== Gelsolin (gsn) in Xenopus tropicalis ==

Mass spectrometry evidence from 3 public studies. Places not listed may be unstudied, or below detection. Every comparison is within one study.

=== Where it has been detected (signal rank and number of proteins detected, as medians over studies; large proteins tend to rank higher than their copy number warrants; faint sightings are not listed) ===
* back skin	no. 41 of 2100 (1 study)
* toe tip	no. 62 of 2300 (1 study)
* embryo	no. 100 of 1900 (1 study)
* toe tip with claw	no. 200 of 2100 (1 study)

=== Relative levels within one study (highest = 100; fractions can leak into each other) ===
* back skin 100, toe tip 41, toe tip with claw 16

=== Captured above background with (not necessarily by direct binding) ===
* anti-HA immunoprecipitates from stage 8 Xenopus tropicalis embryos; HA-E2f1 pull-down vs control pull-down: 4.3x (n=2)

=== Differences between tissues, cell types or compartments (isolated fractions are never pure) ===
* Xenopus tropicalis; clawless outer toe tips vs back skin: 2.2x lower (n=3)
* Xenopus tropicalis; clawed inner toe tips vs back skin: 5.5x lower (n=3)